Human neuroepithelial stem cells after 60 days of differentiation compared with undifferentiated cells (rows 1–193 of 1546)

Neuroepithelial stem cells from human developing neocortex were differentiated toward cortical neurons for 60 days and compared with undifferentiated stem cells. This is part of a four-month time course following the metabolic rewiring from glycolysis toward oxidative phosphorylation.

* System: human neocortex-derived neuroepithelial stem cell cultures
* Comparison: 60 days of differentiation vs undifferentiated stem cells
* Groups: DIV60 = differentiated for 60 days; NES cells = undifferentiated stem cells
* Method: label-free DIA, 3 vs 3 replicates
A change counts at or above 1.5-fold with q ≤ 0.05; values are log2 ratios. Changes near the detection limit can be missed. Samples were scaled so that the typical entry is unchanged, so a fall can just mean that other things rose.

Of 3146 proteins compared, 793 were higher and 753 lower in “DIV60” than in “NES cells”.

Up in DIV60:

| Gene | Protein id | Description | Log2 ratio | Replicates agreeing |
| --- | --- | --- | --- | --- |
| CAPS | Q13938 | Calcyphosin | +8.3 | 3/3 |
| MPC2 | O95563 | Mitochondrial pyruvate carrier 2 | +6.7 | 3/3 |
| MAOB | P27338 | Amine oxidase [flavin-containing] B | +6.6 | 3/3 |
| NDRG2 | Q9UN36 | Protein NDRG2 | +6.6 | 3/3 |
| GDPD1 | Q8N9F7 | Lysophospholipase D GDPD1 | +6.6 | 3/3 |
| TPPP3 | Q9BW30 | Tubulin polymerization-promoting protein family member 3 | +6.5 | 3/3 |
| CRISPLD1 | Q9H336 | Cysteine-rich secretory protein LCCL domain-containing 1 | +6.4 | 3/3 |
| NCALD | P61601 | Neurocalcin-delta | +6.4 | 3/3 |
| GPM6A | P51674 | Neuronal membrane glycoprotein M6-a | +6.4 | 3/3 |
| TMEM231 | Q9H6L2 | Transmembrane protein 231 | +6.3 | 3/3 |
| GALC | P54803 | Galactocerebrosidase | +6.2 | 3/3 |
| CBR4 | Q8N4T8 | 3-oxoacyl-[acyl-carrier-protein] reductase | +6.1 | 3/3 |
| HKDC1 | Q2TB90 | Hexokinase HKDC1 | +6.0 | 3/3 |
| GALNS | P34059 | N-acetylgalactosamine-6-sulfatase | +5.9 | 3/3 |
| PI15 | O43692 | Peptidase inhibitor 15 | +5.8 | 3/3 |
| NADK2 | Q4G0N4 | NAD kinase 2, mitochondrial | +5.7 | 3/3 |
| ATP1A2 | P50993 | Sodium/potassium-transporting ATPase subunit alpha-2 | +5.7 | 3/3 |
| MAOA | P21397 | Amine oxidase [flavin-containing] A | +5.4 | 3/3 |
| TPPP | O94811 | Tubulin polymerization-promoting protein | +5.3 | 3/3 |
| CLU | P10909 | Clusterin | +5.3 | 3/3 |
| MATN2 | O00339 | Matrilin-2 | +5.2 | 3/3 |
| ALDH5A1 | P51649 | Succinate-semialdehyde dehydrogenase, mitochondrial | +5.0 | 3/3 |
| SNTB1 | Q13884 | Beta-1-syntrophin | +5.0 | 3/3 |
| BBS7 | Q8IWZ6 | BBSome complex member BBS7 | +4.9 | 3/3 |
| HSD17B8 | Q92506 | (3R)-3-hydroxyacyl-CoA dehydrogenase | +4.8 | 3/3 |
| NAGLU | P54802 | Alpha-N-acetylglucosaminidase | +4.8 | 3/3 |
| TMCC1 | O94876 | Transmembrane and coiled-coil domains protein 1 | +4.8 | 3/3 |
| GFAP | P14136 | Glial fibrillary acidic protein | +4.7 | 3/3 |
| SIAE | Q9HAT2 | Sialate O-acetylesterase | +4.7 | 3/3 |
| SPATA18 | Q8TC71 | Mitochondria-eating protein | +4.6 | 3/3 |
| AGA | P20933 | N(4)-(beta-N-acetylglucosaminyl)-L-asparaginase | +4.6 | 3/3 |
| LAMP2 | P13473 | Lysosome-associated membrane glycoprotein 2 | +4.6 | 3/3 |
| ITGA2 | P17301 | Integrin alpha-2 | +4.4 | 3/3 |
| MIPEP | Q99797 | Mitochondrial intermediate peptidase | +4.3 | 3/3 |
| B3GLCT | Q6Y288 | Beta-1,3-glucosyltransferase | +4.3 | 3/3 |
| FDXR | P22570 | NADPH:adrenodoxin oxidoreductase, mitochondrial | +4.2 | 3/3 |
| DPP7 | Q9UHL4 | Dipeptidyl peptidase 2 | +4.2 | 3/3 |
| GMPR | P36959 | GMP reductase 1 | +4.1 | 3/3 |
| PTPRA | P18433 | Receptor-type tyrosine-protein phosphatase alpha | +4.0 | 3/3 |
| ACSS1 | Q9NUB1 | Acetyl-coenzyme A synthetase 2-like, mitochondrial | +4.0 | 3/3 |
| ACADS | P16219 | Short-chain specific acyl-CoA dehydrogenase, mitochondrial | +4.0 | 3/3 |
| IFT172 | Q9UG01 | Intraflagellar transport protein 172 homolog | +3.9 | 3/3 |
| STX2 | P32856 | Syntaxin-2 | +3.9 | 3/3 |
| DIDO1 | Q9BTC0 | Death-inducer obliterator 1 | +3.8 | 3/3 |
| CNRIP1 | Q96F85 | CB1 cannabinoid receptor-interacting protein 1 | +3.8 | 3/3 |
| IFT122 | Q9HBG6 | Intraflagellar transport protein 122 homolog | +3.8 | 3/3 |
| PLXNB1 | O43157 | Plexin-B1 | +3.7 | 3/3 |
| JAM2 | P57087 | Junctional adhesion molecule B | +3.7 | 3/3 |
| IFT140 | Q96RY7 | Intraflagellar transport protein 140 homolog | +3.7 | 3/3 |
| ARSA | P15289 | Arylsulfatase A | +3.6 | 3/3 |
| FUCA1 | P04066 | Tissue alpha-L-fucosidase | +3.6 | 3/3 |
| VAT1L | Q9HCJ6 | Synaptic vesicle membrane protein VAT-1 homolog-like | +3.6 | 3/3 |
| D2HGDH | Q8N465 | D-2-hydroxyglutarate dehydrogenase, mitochondrial | +3.6 | 3/3 |
| SORCS2 | Q96PQ0 | VPS10 domain-containing receptor SorCS2 | +3.6 | 3/3 |
| CRYL1 | Q9Y2S2 | Lambda-crystallin homolog | +3.6 | 3/3 |
| ATP1B2 | P14415 | Sodium/potassium-transporting ATPase subunit beta-2 | +3.6 | 3/3 |
| SDR39U1 | Q9NRG7 | Epimerase family protein SDR39U1 | +3.6 | 3/3 |
| BBS2 | Q9BXC9 | BBSome complex member BBS2 | +3.6 | 3/3 |
| TMEM65 | Q6PI78 | Transmembrane protein 65 | +3.5 | 3/3 |
| HIBCH | Q6NVY1 | 3-hydroxyisobutyryl-CoA hydrolase, mitochondrial | +3.5 | 3/3 |
| TMEM47 | Q9BQJ4 | Transmembrane protein 47 | +3.5 | 3/3 |
| NOVA2 | Q9UNW9 | RNA-binding protein Nova-2 | +3.5 | 3/3 |
| PPOX | P50336 | Protoporphyrinogen oxidase | +3.5 | 3/3 |
| SLC44A1 | Q8WWI5 | Choline transporter-like protein 1 | +3.5 | 3/3 |
| SGSH | P51688 | N-sulphoglucosamine sulphohydrolase | +3.5 | 3/3 |
| CPQ | Q9Y646 | Carboxypeptidase Q | +3.5 | 3/3 |
| AMDHD2 | Q9Y303 | N-acetylglucosamine-6-phosphate deacetylase | +3.4 | 3/3 |
| ALDH9A1 | P49189 | 4-trimethylaminobutyraldehyde dehydrogenase | +3.4 | 3/3 |
| PTGR2 | Q8N8N7 | Prostaglandin reductase 2 | +3.4 | 3/3 |
| WDR35 | Q9P2L0 | WD repeat-containing protein 35 | +3.4 | 3/3 |
| DGLUCY | Q7Z3D6 | D-glutamate cyclase, mitochondrial | +3.3 | 3/3 |
| ABHD10 | Q9NUJ1 | Palmitoyl-protein thioesterase ABHD10, mitochondrial | +3.3 | 3/3 |
| GAA | P10253 | Lysosomal alpha-glucosidase | +3.2 | 3/3 |
| PRCP | P42785 | Lysosomal Pro-X carboxypeptidase | +3.2 | 3/3 |
| PYCR3 | Q53H96 | Pyrroline-5-carboxylate reductase 3 | +3.2 | 3/3 |
| CYB5R1 | Q9UHQ9 | NADH-cytochrome b5 reductase 1 | +3.2 | 3/3 |
| EPDR1 | Q9UM22 | Mammalian ependymin-related protein 1 | +3.2 | 3/3 |
| CROCC | Q5TZA2 | Rootletin | +3.2 | 3/3 |
| HDGFL3 | Q9Y3E1 | Hepatoma-derived growth factor-related protein 3 | +3.2 | 3/3 |
| VSNL1 | P62760 | Visinin-like protein 1 | +3.2 | 3/3 |
| STK33 | Q9BYT3 | Serine/threonine-protein kinase 33 | +3.2 | 3/3 |
| DCLK1 | O15075 | Serine/threonine-protein kinase DCLK1 | +3.1 | 3/3 |
| NIN | Q8N4C6 | Ninein | +3.1 | 3/3 |
| RTN1 | Q16799 | Reticulon-1 | +3.1 | 3/3 |
| RNASET2 | O00584 | Ribonuclease T2 | +3.1 | 3/3 |
| DPCD | Q9BVM2 | Protein DPCD | +3.1 | 3/3 |
| WDR54 | Q9H977 | WD repeat-containing protein 54 | +3.1 | 3/3 |
| WLS | Q5T9L3 | Protein wntless homolog | +3.1 | 3/3 |
| DMXL2 | Q8TDJ6 | DmX-like protein 2 | +3.1 | 3/3 |
| TMEM256 | Q8N2U0 | Transmembrane protein 256 | +3.0 | 3/3 |
| MCCC1 | Q96RQ3 | Methylcrotonoyl-CoA carboxylase subunit alpha, mitochondrial | +3.0 | 3/3 |
| FUCA2 | Q9BTY2 | Plasma alpha-L-fucosidase | +3.0 | 3/3 |
| NUBPL | Q8TB37 | Iron-sulfur cluster transfer protein NUBPL | +3.0 | 3/3 |
| CPT2 | P23786 | Carnitine O-palmitoyltransferase 2, mitochondrial | +3.0 | 3/3 |
| TCTN1 | Q2MV58 | Tectonic-1 | +3.0 | 3/3 |
| FARP1 | Q9Y4F1 | FERM, ARHGEF and pleckstrin domain-containing protein 1 | +3.0 | 3/3 |
| ACSF3 | Q4G176 | Malonate--CoA ligase ACSF3, mitochondrial | +3.0 | 3/3 |

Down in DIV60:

| Gene | Accession | Description | Log2 ratio | Replicates agreeing |
| --- | --- | --- | --- | --- |
| MCM6 | Q14566 | DNA replication licensing factor MCM6 | -5.8 | 3/3 |
| ZNF428 | Q96B54 | Zinc finger protein 428 | -5.1 | 2/2 |
| CALD1 | Q05682 | Caldesmon | -5.1 | 3/3 |
| AKAP12 | Q02952 | A-kinase anchor protein 12 | -5.0 | 3/3 |
| MCAM | P43121 | Cell surface glycoprotein MUC18 | -4.9 | 3/3 |
| LMOD1 | P29536 | Leiomodin-1 | -4.7 | 2/2 |
| PDLIM7 | Q9NR12 | PDZ and LIM domain protein 7 | -4.7 | 3/3 |
| H1-3 | P16402 | Histone H1.3 | -4.6 | 3/3 |
| THBS1 | P07996 | Thrombospondin-1 | -4.6 | 3/3 |
| EPHB3 | P54753 | Ephrin type-B receptor 3 | -4.5 | 3/3 |
| RPS10 | P46783 | Small ribosomal subunit protein eS10 | -4.5 | 3/3 |
| COL11A1 | P12107 | Collagen alpha-1(XI) chain | -4.4 | 3/3 |
| SRRM2 | Q9UQ35 | Serine/arginine repetitive matrix protein 2 | -4.4 | 3/3 |
| GLS | O94925 | Glutaminase kidney isoform, mitochondrial | -4.4 | 3/3 |
| MCM5 | P33992 | DNA replication licensing factor MCM5 | -4.3 | 3/3 |
| CCDC124 | Q96CT7 | Coiled-coil domain-containing protein 124 | -4.1 | 3/3 |
| CIAPIN1 | Q6FI81 | Anamorsin | -3.9 | 3/3 |
| RRM1 | P23921 | Ribonucleoside-diphosphate reductase large subunit | -3.9 | 3/3 |
| EPHA2 | P29317 | Ephrin type-A receptor 2 | -3.8 | 3/3 |
| CDK1 | P06493 | Cyclin-dependent kinase 1 | -3.8 | 3/3 |
| MCM4 | P33991 | DNA replication licensing factor MCM4 | -3.7 | 3/3 |
| MAPKAPK2 | P49137 | MAP kinase-activated protein kinase 2 | -3.7 | 3/3 |
| PFKP | Q01813 | ATP-dependent 6-phosphofructokinase, platelet type | -3.7 | 3/3 |
| TPM1 | P09493 | Tropomyosin alpha-1 chain | -3.7 | 3/3 |
| MARCKSL1 | P49006 | MARCKS-related protein | -3.7 | 3/3 |
| SMC4 | Q9NTJ3 | Structural maintenance of chromosomes protein 4 | -3.6 | 3/3 |
| TPM4 | P67936 | Tropomyosin alpha-4 chain | -3.6 | 3/3 |
| MCM3 | P25205 | DNA replication licensing factor MCM3 | -3.5 | 3/3 |
| ZYX | Q15942 | Zyxin | -3.5 | 3/3 |
| CCN2 | P29279 | CCN family member 2 | -3.5 | 3/3 |
| LAMA5 | O15230 | Laminin subunit alpha-5 | -3.4 | 3/3 |
| ARHGAP29 | Q52LW3 | Rho GTPase-activating protein 29 | -3.4 | 3/3 |
| TRIOBP | Q9H2D6 | TRIO and F-actin-binding protein | -3.4 | 3/3 |
| FEN1 | P39748 | Flap endonuclease 1 | -3.3 | 3/3 |
| SCD | O00767 | Stearoyl-CoA desaturase | -3.3 | 3/3 |
| VLDLR | P98155 | Very low-density lipoprotein receptor | -3.2 | 3/3 |
| CCDC9 | Q9Y3X0 | Coiled-coil domain-containing protein 9 | -3.2 | 2/2 |
| LGALS3 | P17931 | Galectin-3 | -3.2 | 3/3 |
| RRBP1 | Q9P2E9 | Ribosome-binding protein 1 | -3.2 | 3/3 |
| LRRC40 | Q9H9A6 | Leucine-rich repeat-containing protein 40 | -3.2 | 3/3 |
| BAG3 | O95817 | BAG family molecular chaperone regulator 3 | -3.2 | 3/3 |
| MCM7 | P33993 | DNA replication licensing factor MCM7 | -3.1 | 3/3 |
| LPCAT2 | Q7L5N7 | Lysophosphatidylcholine acyltransferase 2 | -3.1 | 3/3 |
| SERBP1 | Q8NC51 | SERPINE1 mRNA-binding protein 1 | -3.1 | 2/2 |
| LDHA | P00338 | L-lactate dehydrogenase A chain | -3.1 | 3/3 |
| P3H4 | Q92791 | Endoplasmic reticulum protein SC65 | -3.1 | 3/3 |
| PDCL3 | Q9H2J4 | Phosducin-like protein 3 | -3.1 | 3/3 |
| ACLY | P53396 | ATP-citrate synthase | -3.1 | 3/3 |
| HSPB1 | P04792 | Heat shock protein beta-1 | -3.0 | 3/3 |
| TBCA | O75347 | Tubulin-specific chaperone A | -3.0 | 3/3 |
| COL4A1 | P02462 | Collagen alpha-1(IV) chain | -3.0 | 2/2 |
| STMN1 | P16949 | Stathmin | -3.0 | 3/3 |
| CSRP1 | P21291 | Cysteine and glycine-rich protein 1 | -3.0 | 3/3 |
| MAP7D1 | Q3KQU3 | MAP7 domain-containing protein 1 | -3.0 | 3/3 |
| COL14A1 | Q05707 | Collagen alpha-1(XIV) chain | -3.0 | 3/3 |
| CDK2 | P24941 | Cyclin-dependent kinase 2 | -3.0 | 2/2 |
| DNAJC9 | Q8WXX5 | DnaJ homolog subfamily C member 9 | -3.0 | 3/3 |
| FDFT1 | P37268 | Squalene synthase | -3.0 | 3/3 |
| EVL | Q9UI08 | Ena/VASP-like protein | -3.0 | 3/3 |
| DNMT1 | P26358 | DNA (cytosine-5)-methyltransferase 1 | -3.0 | 3/3 |
| MCM2 | P49736 | DNA replication licensing factor MCM2 | -3.0 | 3/3 |
| UAP1 | Q16222 | UDP-N-acetylhexosamine pyrophosphorylase | -2.9 | 3/3 |
| RTN4 | Q9NQC3 | Reticulon-4 | -2.9 | 3/3 |
| KLC2 | Q9H0B6 | Kinesin light chain 2 | -2.9 | 3/3 |
| PHLPP1 | O60346 | PH domain leucine-rich repeat-containing protein phosphatase 1 | -2.9 | 3/3 |
| MYO9B | Q13459 | Unconventional myosin-IXb | -2.9 | 3/3 |
| CDK6 | Q00534 | Cyclin-dependent kinase 6 | -2.9 | 3/3 |
| VCL | P18206 | Vinculin | -2.9 | 3/3 |
| NUDT4 | Q9NZJ9 | Diphosphoinositol polyphosphate phosphohydrolase 2 | -2.9 | 3/3 |
| FASN | P49327 | Fatty acid synthase | -2.9 | 3/3 |
| FDPS | P14324 | Farnesyl pyrophosphate synthase | -2.8 | 3/3 |
| BCAM | P50895 | Basal cell adhesion molecule | -2.8 | 3/3 |
| CTPS1 | P17812 | CTP synthase 1 | -2.8 | 3/3 |
| GNE | Q9Y223 | Bifunctional UDP-N-acetylglucosamine 2-epimerase/N-acetylmannosamine kinase | -2.8 | 2/2 |
| COL4A2 | P08572 | Collagen alpha-2(IV) chain | -2.8 | 3/3 |
| SH3BP4 | Q9P0V3 | SH3 domain-binding protein 4 | -2.8 | 3/3 |
| STK39 | Q9UEW8 | STE20/SPS1-related proline-alanine-rich protein kinase | -2.8 | 3/3 |
| MYL12A | P19105 | Myosin regulatory light chain 12A | -2.8 | 3/3 |
| TANC1 | Q9C0D5 | Protein TANC1 | -2.8 | 3/3 |
| EEF1A2 | Q05639 | Elongation factor 1-alpha 2 | -2.8 | 3/3 |
| NAP1L1 | P55209 | Nucleosome assembly protein 1-like 1 | -2.7 | 3/3 |
| SBF1 | O95248 | Myotubularin-related protein 5 | -2.7 | 3/3 |
| PPP1R12A | O14974 | Protein phosphatase 1 regulatory subunit 12A | -2.6 | 3/3 |
| NAP1L4 | Q99733 | Nucleosome assembly protein 1-like 4 | -2.6 | 3/3 |
| HMGCS1 | Q01581 | Hydroxymethylglutaryl-CoA synthase, cytoplasmic | -2.6 | 3/3 |
| EHD4 | Q9H223 | EH domain-containing protein 4 | -2.6 | 3/3 |
| ACAT2 | Q9BWD1 | Acetyl-CoA acetyltransferase, cytosolic | -2.6 | 3/3 |
| PALLD | Q8WX93 | Palladin | -2.6 | 3/3 |
| TAGLN2 | P37802 | Transgelin-2 | -2.5 | 3/3 |
| H1-2 | P16403 | Histone H1.2 | -2.5 | 3/3 |
| STK24 | Q9Y6E0 | Serine/threonine-protein kinase 24 | -2.5 | 3/3 |
| MVK | Q03426 | Mevalonate kinase | -2.5 | 3/3 |
| LPP | Q93052 | Lipoma-preferred partner | -2.5 | 3/3 |
| FBXO47 | Q5MNV8 | F-box only protein 47 | -2.5 | 3/3 |
| CAP2 | P40123 | Adenylyl cyclase-associated protein 2 | -2.5 | 3/3 |
| SMS | P52788 | Spermine synthase | -2.5 | 3/3 |

The mitochondrial pyruvate carrier MPC2, which carries pyruvate into mitochondria for oxidation, is among the largest increases. Lysosomal hydrolases (GALC, GALNS, NAGLU) and astrocytic proteins (GFAP, MAOB, NDRG2, ATP1A2) also rise, pointing to glial cells in the mixed cultures. Replication and cell-cycle proteins (MCM3-6, CDK1, SMC4) and actomyosin-adhesion proteins such as caldesmon, leiomodin-1 and tropomyosins fall.